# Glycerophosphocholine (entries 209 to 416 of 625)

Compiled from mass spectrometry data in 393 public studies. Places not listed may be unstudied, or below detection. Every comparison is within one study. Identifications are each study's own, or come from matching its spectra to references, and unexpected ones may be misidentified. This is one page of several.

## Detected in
* REH cells (Homo sapiens)  1 study
* beer (Hordeum vulgare with Saccharomyces cerevisiae)  1 study
* plant tissue (Indigofera bungeana)  1 study
* whole insects (Insecta)  1 study
* pyloric caeca (Kyphosus cinerascens)  1 study
* foregut and midgut (Kyphosus hawaiiensis)  1 study
* pyloric caeca (Kyphosus hawaiiensis)  1 study
* pyloric caeca (Kyphosus sandwicensis)  1 study
* foregut and midgut (Kyphosus vaigiensis)  1 study
* pyloric caeca (Kyphosus vaigiensis)  1 study
* cultured cells (Lacticaseibacillus casei)  1 study
* edible part (Lactuca sativa)  1 study
* seed (Linum usitatissimum)  1 study
* liver (Macaca fascicularis)  1 study
* hepatic portal vein serum (Macaca fascicularis)  1 study
* fish muscle (Mallotus villosus)  1 study
* several tissues (Marchantia polymorpha)  1 study
* gut (Mesocricetus auratus)  1 study
* liver (Mesocricetus auratus)  1 study
* spleen (Mesocricetus auratus)  1 study
* several tissues (Michelia maudiae)  1 study
* mesenteric lymph node (Mus musculus)  1 study
* whole body (Mus musculus)  1 study
* eye organoids (Mus musculus)  1 study
* pancreatic islets (Mus musculus)  1 study
* retina (Mus musculus)  1 study
* duodenum content (Mus musculus)  1 study
* small intestinal content (Mus musculus)  1 study
* spleen (Mus musculus)  1 study
* thymus (Mus musculus)  1 study
* trachea (Mus musculus)  1 study
* colon (Mus musculus)  1 study
* duodenum (Mus musculus)  1 study
* gallbladder (Mus musculus)  1 study
* ileum (Mus musculus)  1 study
* jejunum (Mus musculus)  1 study
* pancreas (Mus musculus)  1 study
* adrenal gland (Mus musculus)  1 study
* urinary bladder (Mus musculus)  1 study
* ovary (Mus musculus)  1 study
* cervix (Mus musculus)  1 study
* uterus (Mus musculus)  1 study
* vagina (Mus musculus)  1 study
* large intestine (Mus musculus)  1 study
* bone marrow (Mus musculus)  1 study
* hindbrain (Mus musculus)  1 study
* feces (Mus musculus with Bacteroides acidifaciens)  1 study
* feces (Mus musculus with Clostridia)  1 study
* feces (Mus musculus with Escherichia coli)  1 study
* NIH-3T3 cells (Mus musculus)  1 study
* glioblastoma neurospheres (Mus musculus)  1 study
* hypothalamus (Mus musculus)  1 study
* nucleus accumbens (Mus musculus)  1 study
* cecal contents (Mus musculus with Clostridioides difficile)  1 study
* tumor interstitial fluid (Mus musculus)  1 study
* C2C12 myoblasts (Mus musculus)  1 study
* skeletal muscle (Mus musculus)  1 study
* soft tissue sarcoma (Mus musculus)  1 study
* cecal contents (Mus musculus with Bacteroides thetaiotaomicron with Collinsella aerofaciens with Eubacterium rectale with Parabacteroides distasonis with Edwardsiella tarda)  1 study
* cecal contents (Mus musculus with Bacteroides thetaiotaomicron with Collinsella aerofaciens with Eubacterium rectale with Parabacteroides distasonis with Edwardsiella tarda with Clostridium sporogenes)  1 study
* cecal contents (Mus musculus with Bacteroides thetaiotaomicron)  1 study
* cecal contents (Mus musculus with Clostridium sporogenes)  1 study
* cecal contents (Mus musculus with Anaerostipes sp.)  1 study
* cecal contents (Mus musculus with Citrobacter portucalensis)  1 study
* feces (Mus musculus with Bacteroides thetaiotaomicron with Collinsella aerofaciens with Eubacterium rectale with Parabacteroides distasonis with Edwardsiella tarda)  1 study
* feces (Mus musculus with Bacteroides thetaiotaomicron with Collinsella aerofaciens with Eubacterium rectale with Parabacteroides distasonis with Edwardsiella tarda with Clostridium sporogenes)  1 study
* feces (Mus musculus with Bacteroides thetaiotaomicron)  1 study
* feces (Mus musculus with Clostridium sporogenes)  1 study
* feces (Mus musculus with Anaerostipes sp.)  1 study
* feces (Mus musculus with Citrobacter portucalensis)  1 study
* blood serum (Mus musculus with Bacteroides thetaiotaomicron with Collinsella aerofaciens with Eubacterium rectale with Parabacteroides distasonis with Edwardsiella tarda)  1 study
* blood serum (Mus musculus with Bacteroides thetaiotaomicron with Collinsella aerofaciens with Eubacterium rectale with Parabacteroides distasonis with Edwardsiella tarda with Clostridium sporogenes)  1 study
* blood serum (Mus musculus with Bacteroides thetaiotaomicron)  1 study
* blood serum (Mus musculus with Clostridium sporogenes)  1 study
* blood serum (Mus musculus with Anaerostipes sp.)  1 study
* blood serum (Mus musculus with Citrobacter portucalensis)  1 study
* urine (Mus musculus)  1 study
* urine (Mus musculus with Bacteroides thetaiotaomicron with Collinsella aerofaciens with Eubacterium rectale with Parabacteroides distasonis with Edwardsiella tarda)  1 study
* urine (Mus musculus with Bacteroides thetaiotaomicron with Collinsella aerofaciens with Eubacterium rectale with Parabacteroides distasonis with Edwardsiella tarda with Clostridium sporogenes)  1 study
* urine (Mus musculus with Bacteroides thetaiotaomicron)  1 study
* urine (Mus musculus with Clostridium sporogenes)  1 study
* urine (Mus musculus with Anaerostipes sp.)  1 study
* urine (Mus musculus with Citrobacter portucalensis)  1 study
* blood plasma (Mus musculus with Plasmodium chabaudi)  1 study
* brown adipose tissue (Mus musculus)  1 study
* cecum (Mus musculus with Escherichia coli)  1 study
* hematopoietic stem and progenitor cells (Mus musculus)  1 study
* cecum (Mus musculus with microbial community)  1 study
* intestinal epithelial cells (Mus musculus)  1 study
* Fh1fl/fl cells (Mus musculus)  1 study
* Fh1-/- cells (Mus musculus)  1 study
* kidney epithelial cells (Mus musculus)  1 study
* mesenchymal stem cells (Mus musculus)  1 study
* spleen B cells (Mus musculus)  1 study
* macrophages (Mus musculus)  1 study
* lung airways (Mus musculus)  1 study
* large intestine contents (Mus musculus)  1 study
* large intestine contents (Mus musculus with Eggerthella lenta)  1 study
* small intestine contents (Mus musculus with Eggerthella lenta)  1 study
* cultured kidney cells (Mus musculus)  1 study
* fetal brain (Mus musculus)  1 study
* fetal heart (Mus musculus)  1 study
* fetal liver (Mus musculus)  1 study
* colon contents (Mus musculus)  1 study
* MEL cells (Mus musculus)  1 study
* erythroid progenitor cells (Mus musculus)  1 study
* embryonic liver (Mus musculus)  1 study
* embryonic cerebrospinal fluid (Mus musculus)  1 study
* colon mucosa (Mus musculus)  1 study
* stomach contents (Mus musculus)  1 study
* proximal small intestine contents (Mus musculus)  1 study
* mid small intestine contents (Mus musculus)  1 study
* distal small intestine contents (Mus musculus)  1 study
* bronchoalveolar lavage fluid (Mus musculus)  1 study
* Pfa1 cells (Mus musculus)  1 study
* cerebral cortex (Mus musculus)  1 study
* extensor digitorum longus muscle (Mus musculus)  1 study
* soleus muscle (Mus musculus)  1 study
* 3T3-L1 cells (Mus musculus)  1 study
* HY15549 cells (Mus musculus)  1 study
* natural killer cells (Mus musculus)  1 study
* astrocytes (Mus musculus)  1 study
* portal vein plasma (Mus musculus)  1 study
* small cell lung cancer cells (Mus musculus)  1 study
* splenic Tfh cells (Mus musculus)  1 study
* small intestine lumen (Mus sp.)  1 study
* edible part (Musa acuminata)  1 study
* edible part (Ocimum basilicum)  1 study
* whole body (Oncorhynchus mykiss)  1 study
* skeletal muscle (Oryctolagus cuniculus)  1 study
* sake (Oryza sativa)  1 study
* grain (Oryza sativa)  1 study
* seed (Oryza sativa)  1 study
* mixed tissues (Oryza sativa)  1 study
* flag leaf (Oryza sativa)  1 study
* leaf (Oryza sativa)  1 study
* several tissues (Osmanthus fragrans)  1 study
* fruit (Passiflora edulis)  1 study
* plant tissue (Passiflora edulis)  1 study
* cultured cells (Penicillium sp.)  1 study
* plant tissue (Persicaria chinensis)  1 study
* edible part (Phaseolus vulgaris)  1 study
* fruit (Phoenix dactylifera)  1 study
* whole plant tissues (Physcomitrium patens)  1 study
* plant tissue (Pinellia ternata)  1 study
* red blood cells (Plasmodium falciparum with Homo sapiens)  1 study
* cultured cells (Porphyromonas gingivalis)  1 study
* gallbladder (Primates)  1 study
* edible part (Prunus persica)  1 study
* cultured cells (Pseudo-nitzschia multistriata)  1 study
* edible part (Pyrus communis)  1 study
* cecum (Rattus norvegicus)  1 study
* brain (Rattus norvegicus)  1 study
* amniotic fluid (Rattus norvegicus)  1 study
* cortex (Rattus norvegicus)  1 study
* hypothalamus (Rattus norvegicus)  1 study
* gastrocnemius muscle (Rattus norvegicus)  1 study
* skeletal muscle (vastus lateralis) (Rattus norvegicus)  1 study
* heart (Rattus norvegicus)  1 study
* kidney (Rattus norvegicus)  1 study
* adrenal gland (Rattus norvegicus)  1 study
* colon (Rattus norvegicus)  1 study
* spleen (Rattus norvegicus)  1 study
* ovary (Rattus norvegicus)  1 study
* lung (Rattus norvegicus)  1 study
* small intestine (Rattus norvegicus)  1 study
* brown adipose tissue (Rattus norvegicus)  1 study
* white adipose tissue (Rattus norvegicus)  1 study
* vena cava (Rattus norvegicus)  1 study
* right atrium (Rattus norvegicus)  1 study
* fruit (Rubus idaeus)  1 study
* yeast (Saccharomyces cerevisiae)  1 study
* mixed tissues (Sagittaria trifolia)  1 study
* salmon (Salmo salar)  1 study
* plant tissue (Schisandra chinensis)  1 study
* adult female worms (Schistosoma mansoni)  1 study
* plant tissue (Selaginella moellendorffii)  1 study
* fruit core (Solanum lycopersicum)  1 study
* fruit endocarp (Solanum lycopersicum)  1 study
* leaf (Solanum lycopersicum)  1 study
* root (Solanum lycopersicum)  1 study
* seedling (Solanum lycopersicum)  1 study
* fruit skin (Solanum lycopersicum)  1 study
* stem (Solanum lycopersicum)  1 study
* edible part (Solanum lycopersicum)  1 study
* french fries (Solanum tuberosum)  1 study
* tuber skin (Solanum tuberosum with Colletotrichum coccodes)  1 study
* edible part (Solanum tuberosum)  1 study
* several tissues (Solidago canadensis)  1 study
* edible part (Spinacia oleracea)  1 study
* whole animal (Squamata)  1 study
* plant tissue (Stemona japonica)  1 study
* pork muscle (Sus scrofa)  1 study
* skeletal muscle (Sus scrofa)  1 study
* blood plasma (Tamiasciurus hudsonicus)  1 study
* mixed tissues (Taxus wallichiana)  1 study
* larva (Tenebrio molitor)  1 study
* chocolate (Theobroma cacao)  1 study
* milk chocolate (Theobroma cacao with Bos taurus)  1 study
* flour (Triticum aestivum)  1 study
* grain (Triticum aestivum)  1 study
* flag leaf (Triticum aestivum)  1 study
* flour (Triticum durum)  1 study
* grain (Triticum durum)  1 study
* cultured cells (Trypanosoma brucei brucei)  1 study
* cultured cells (Veillonella parvula)  1 study
* cowpea seeds (Vigna unguiculata)  1 study
* tadpole (Xenopus tropicalis)  1 study